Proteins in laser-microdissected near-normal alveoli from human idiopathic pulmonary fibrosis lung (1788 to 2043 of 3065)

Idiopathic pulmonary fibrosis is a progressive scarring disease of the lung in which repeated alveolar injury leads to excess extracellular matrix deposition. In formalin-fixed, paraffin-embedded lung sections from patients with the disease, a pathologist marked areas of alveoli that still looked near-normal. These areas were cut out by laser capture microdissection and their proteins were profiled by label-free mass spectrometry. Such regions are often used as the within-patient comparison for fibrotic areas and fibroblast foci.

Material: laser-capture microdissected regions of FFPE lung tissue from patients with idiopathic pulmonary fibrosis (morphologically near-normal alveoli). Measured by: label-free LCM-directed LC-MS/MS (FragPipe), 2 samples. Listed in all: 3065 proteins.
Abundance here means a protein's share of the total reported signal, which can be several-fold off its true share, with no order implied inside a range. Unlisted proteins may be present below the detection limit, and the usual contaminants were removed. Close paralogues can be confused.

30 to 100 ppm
gene	description
CCDC50	Coiled-coil domain-containing protein 50
CCDC6	Coiled-coil domain-containing protein 6
FAH	Fumarylacetoacetase
GET4	Golgi to ER traffic protein 4 homolog
GGT5	Glutathione hydrolase 5 proenzyme
HK3	Hexokinase-3
IPO5	Importin-5
NCF2	Neutrophil cytosol factor 2
PTGR1	Prostaglandin reductase 1
PTMA	Prothymosin alpha
RAB27B	Ras-related protein Rab-27B
RTCA	RNA 3'-terminal phosphate cyclase
SFXN1	Sideroflexin-1
SH3PXD2B	SH3 and PX domain-containing protein 2B
SKIC3	Superkiller complex protein 3
SON	Protein SON
STX8	Syntaxin-8
TOP2B	DNA topoisomerase 2-beta
TP53I11	Tumor protein p53-inducible protein 11

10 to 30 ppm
gene name	protein
AASS	Alpha-aminoadipic semialdehyde synthase, mitochondrial
ABCE1	ATP-binding cassette sub-family E member 1
ABI1	Abl interactor 1
ACAT2	Acetyl-CoA acetyltransferase, cytosolic
ACBD3	Golgi resident protein GCP60
ACP2	Lysosomal acid phosphatase
ACP5	Tartrate-resistant acid phosphatase type 5
ACSF2	Medium-chain acyl-CoA ligase ACSF2, mitochondrial
ACSL4	Long-chain-fatty-acid--CoA ligase 4
ACSS2	Acetyl-coenzyme A synthetase, cytoplasmic
ADK	Adenosine kinase
AFDN	Afadin
AFG3L2	Mitochondrial inner membrane m-AAA protease component AFG3L2
AGL	Glycogen debranching enzyme
AHSA1	Activator of 90 kDa heat shock protein ATPase homolog 1
ALDH1A2	Retinal dehydrogenase 2
ALG2	Alpha-1,3/1,6-mannosyltransferase ALG2
AP1G1	AP-1 complex subunit gamma-1
AP2A2	AP-2 complex subunit alpha-2
AP3D1	AP-3 complex subunit delta-1
AP3S1	AP-3 complex subunit sigma-1
ARAP1	Arf-GAP with Rho-GAP domain, ANK repeat and PH domain-containing protein 1
ARF5	ADP-ribosylation factor 5
ARFGAP2	ADP-ribosylation factor GTPase-activating protein 2
ARHGAP17	Rho GTPase-activating protein 17
ARHGEF1	Rho guanine nucleotide exchange factor 1
ARHGEF2	Rho guanine nucleotide exchange factor 2
ARL1	ADP-ribosylation factor-like protein 1
ARPIN	Arpin
ATP2A3	Sarcoplasmic/endoplasmic reticulum calcium ATPase 3
BAG3	BAG family molecular chaperone regulator 3
BAX	Apoptosis regulator BAX
BCAT2	Branched-chain-amino-acid aminotransferase, mitochondrial
BMP5	Bone morphogenetic protein 5
C11orf68	UPF0696 protein C11orf68
C1R	Complement C1r subcomponent
C2	Complement C2
CAB39	Calcium-binding protein 39
CAV2	Caveolin-2
CCAR1	Cell division cycle and apoptosis regulator protein 1
CDC42EP1	Cdc42 effector protein 1
CEMIP2	Cell surface hyaluronidase CEMIP2
CFAP20	Cilia- and flagella-associated protein 20
CGN	Cingulin
CHD4	Chromodomain-helicase-DNA-binding protein 4
CHMP1A	Charged multivesicular body protein 1a
CHMP3	Charged multivesicular body protein 3
CHMP4A	Charged multivesicular body protein 4a
CIAPIN1	Anamorsin
CMBL	Carboxymethylenebutenolidase homolog
CNPY2	Protein canopy homolog 2
CNPY3	Protein canopy homolog 3
COLEC12	Collectin-12
COPS7A	COP9 signalosome complex subunit 7a
CPNE3	Copine-3
CPSF7	Cleavage and polyadenylation specificity factor subunit 7
CPT1A	Carnitine O-palmitoyltransferase 1, liver isoform
CREB1	Cyclic AMP-responsive element-binding protein 1
CSNK2A1	Casein kinase II subunit alpha
CYGB	Cytoglobin
CYP27A1	Sterol 26-hydroxylase, mitochondrial
DAB2	Disabled homolog 2
DAG1	Dystroglycan 1
DCPS	m7GpppX diphosphatase
DDX19A	ATP-dependent RNA helicase DDX19A
DDX23	Probable ATP-dependent RNA helicase DDX23
DIABLO	Diablo IAP-binding mitochondrial protein
DOCK1	Dedicator of cytokinesis protein 1
DPM1	Dolichol-phosphate mannosyltransferase subunit 1
DPP7	Dipeptidyl peptidase 2
DPYD	Dihydropyrimidine dehydrogenase [NADP(+)]
DUT	Deoxyuridine 5'-triphosphate nucleotidohydrolase, mitochondrial
ECM1	Extracellular matrix protein 1
EHD3	EH domain-containing protein 3
EIF4G2	Eukaryotic translation initiation factor 4 gamma 2
EMC1	ER membrane protein complex subunit 1
EML1	Echinoderm microtubule-associated protein-like 1
EPS15	Epidermal growth factor receptor substrate 15
EPS15L1	Epidermal growth factor receptor substrate 15-like 1
EXOC1	Exocyst complex component 1
FARSA	Phenylalanine--tRNA ligase alpha subunit
FBLIM1	Filamin-binding LIM protein 1
FCHO2	F-BAR domain only protein 2
FDX1	Adrenodoxin, mitochondrial
FKBP15	FK506-binding protein 15
GALT	Galactose-1-phosphate uridylyltransferase
GIPC1	PDZ domain-containing protein GIPC1
GLUL	Glutamine synthetase
GMPR2	GMP reductase 2
GMPS	GMP synthase [glutamine-hydrolyzing]
GNA13	Guanine nucleotide-binding protein subunit alpha-13
GNAI3	Guanine nucleotide-binding protein G(i) subunit alpha-3
GNL1	Guanine nucleotide-binding protein-like 1
GNS	N-acetylglucosamine-6-sulfatase
GORASP2	Golgi reassembly-stacking protein 2
H6PD	GDH/6PGL endoplasmic bifunctional protein
HGS	Hepatocyte growth factor-regulated tyrosine kinase substrate
HIP1	Huntingtin-interacting protein 1
HMOX2	Heme oxygenase 2
HPGDS	Hematopoietic prostaglandin D synthase
HPRT1	Hypoxanthine-guanine phosphoribosyltransferase
HS1BP3	HCLS1-binding protein 3
HSD17B8	(3R)-3-hydroxyacyl-CoA dehydrogenase
HSPH1	Heat shock protein 105 kDa
HTRA1	Serine protease HTRA1
IAH1	Isoamyl acetate-hydrolyzing esterase 1 homolog
IARS1	Isoleucine--tRNA ligase, cytoplasmic
IGKV4-1	Immunoglobulin kappa variable 4-1
IL18	Interleukin-18
IMPA1	Inositol monophosphatase 1
ISOC1	Isochorismatase domain-containing protein 1
ITGA2	Integrin alpha-2
ITIH5	Inter-alpha-trypsin inhibitor heavy chain H5
JCAD	Junctional cadherin 5-associated protein
LAMP2	Lysosome-associated membrane glycoprotein 2
LCN2	Neutrophil gelatinase-associated lipocalin
LETM1	Mitochondrial proton/calcium exchanger protein
LGMN	Legumain
LIMD1	LIM domain-containing protein 1
LMOD1	Leiomodin-1
LSM8	U6 snRNA-associated Sm-like protein LSm8
LUC7L3	Luc7-like protein 3
LUZP1	Leucine zipper protein 1
MAN2B1	Lysosomal alpha-mannosidase
MAP2	Microtubule-associated protein 2
MAPKAPK2	MAP kinase-activated protein kinase 2
MARS1	Methionine--tRNA ligase, cytoplasmic
MCCC2	Methylcrotonoyl-CoA carboxylase beta chain, mitochondrial
MLPH	Melanophilin
MMP19	Matrix metalloproteinase-19
MMP9	Matrix metalloproteinase-9
MRC1	Macrophage mannose receptor 1
MRC2	C-type mannose receptor 2
MTA2	Metastasis-associated protein MTA2
MTAP	S-methyl-5'-thioadenosine phosphorylase
MTCH2	Mitochondrial carrier homolog 2
MYO18A	Unconventional myosin-XVIIIa
MYO6	Unconventional myosin-VI
MYO9B	Unconventional myosin-IXb
NCF4	Neutrophil cytosol factor 4
NDUFA9	NADH dehydrogenase [ubiquinone] 1 alpha subcomplex subunit 9, mitochondrial
NDUFB9	NADH dehydrogenase [ubiquinone] 1 beta subcomplex subunit 9
NECAP2	Adaptin ear-binding coat-associated protein 2
NIBAN1	Protein Niban 1
NIPSNAP3A	Protein NipSnap homolog 3A
NME3	Nucleoside diphosphate kinase 3
NUDCD2	NudC domain-containing protein 2
NUDT5	ADP-sugar pyrophosphatase
OCIAD2	OCIA domain-containing protein 2
OSBP	Oxysterol-binding protein 1
OXCT1	Succinyl-CoA:3-ketoacid coenzyme A transferase 1, mitochondrial
PAWR	PRKC apoptosis WT1 regulator protein
PCCB	Propionyl-CoA carboxylase beta chain, mitochondrial
PDCD10	Programmed cell death protein 10
PIN1	Peptidyl-prolyl cis-trans isomerase NIMA-interacting 1
PITHD1	PITH domain-containing protein 1
PLEK	Pleckstrin
PLOD1	Procollagen-lysine,2-oxoglutarate 5-dioxygenase 1
PMM2	Phosphomannomutase 2
PMPCA	Mitochondrial-processing peptidase subunit alpha
PNN	Pinin
POLR1A	DNA-directed RNA polymerase I subunit RPA1
PPCS	Phosphopantothenate--cysteine ligase
PPP1R9B	Neurabin-2
PPP5C	Serine/threonine-protein phosphatase 5
PRAF2	PRA1 family protein 2
PRCP	Lysosomal Pro-X carboxypeptidase
PRG4	Proteoglycan 4
PRKAA1	5'-AMP-activated protein kinase catalytic subunit alpha-1
PSIP1	PC4 and SFRS1-interacting protein
PSMD14	26S proteasome non-ATPase regulatory subunit 14
PSMD6	26S proteasome non-ATPase regulatory subunit 6
PTRHD1	Putative peptidyl-tRNA hydrolase PTRHD1
PYM1	Partner of Y14 and mago
RAB32	Ras-related protein Rab-32
RAD50	DNA repair protein RAD50
RAI14	Ankycorbin
RANBP2	E3 SUMO-protein ligase RanBP2
RASIP1	Ras-interacting protein 1
RMDN3	Regulator of microtubule dynamics protein 3
RNPS1	RNA-binding protein with serine-rich domain 1
RPA1	Replication protein A 70 kDa DNA-binding subunit
RPA2	Replication protein A 32 kDa subunit
RPIA	Ribose-5-phosphate isomerase
RRAS2	Ras-related protein R-Ras2
RSL1D1	Ribosomal L1 domain-containing protein 1
RUFY1	RUN and FYVE domain-containing protein 1
RUFY2	RUN and FYVE domain-containing protein 2
SEC62	Translocation protein SEC62
SEC63	Translocation protein SEC63 homolog
SF3B4	Splicing factor 3B subunit 4
SF3B6	Splicing factor 3B subunit 6
SH3D19	SH3 domain-containing protein 19
SHFL	Shiftless antiviral inhibitor of ribosomal frameshifting protein
SHPK	Sedoheptulokinase
SHTN1	Shootin-1
SIRPA	Tyrosine-protein phosphatase non-receptor type substrate 1
SLC25A11	Mitochondrial 2-oxoglutarate/malate carrier protein
SMARCA5	SWI/SNF-related matrix-associated actin-dependent regulator of chromatin subfamily A member 5
SMTN	Smoothelin
SMU1	WD40 repeat-containing protein SMU1
SNW1	SNW domain-containing protein 1
SNX18	Sorting nexin-18
SNX27	Sorting nexin-27
SNX33	Sorting nexin-33
SPAG9	C-Jun-amino-terminal kinase-interacting protein 4
SQSTM1	Sequestosome-1
SRC	Proto-oncogene tyrosine-protein kinase Src
SRP72	Signal recognition particle subunit SRP72
SSRP1	FACT complex subunit SSRP1
STAT5A	Signal transducer and activator of transcription 5A
STS	Steryl-sulfatase
SUGT1	Protein SGT1 homolog
SYK	Tyrosine-protein kinase SYK
SYNM	Synemin
TBL2	Transducin beta-like protein 2
TCOF1	Treacle protein
TECR	Very-long-chain enoyl-CoA reductase
TKFC	Triokinase/FMN cyclase
TOM1L2	TOM1-like protein 2
TRA2B	Transformer-2 protein homolog beta
TRAPPC3	Trafficking protein particle complex subunit 3
TRAPPC5	Trafficking protein particle complex subunit 5
TSG101	Tumor susceptibility gene 101 protein
TUBA1C	Tubulin alpha-1C chain
UBA5	Ubiquitin-like modifier-activating enzyme 5
UBE2K	Ubiquitin-conjugating enzyme E2 K
UBR4	E3 ubiquitin-protein ligase UBR4
UBTF	Nucleolar transcription factor 1
VBP1	Prefoldin subunit 3
VPS13C	Intermembrane lipid transfer protein VPS13C
VPS36	Vacuolar protein-sorting-associated protein 36
VWA8	von Willebrand factor A domain-containing protein 8
WDR82	WD repeat-containing protein 82
WIPF1	WAS/WASL-interacting protein family member 1
YES1	Tyrosine-protein kinase Yes
ZNF185	Zinc finger protein 185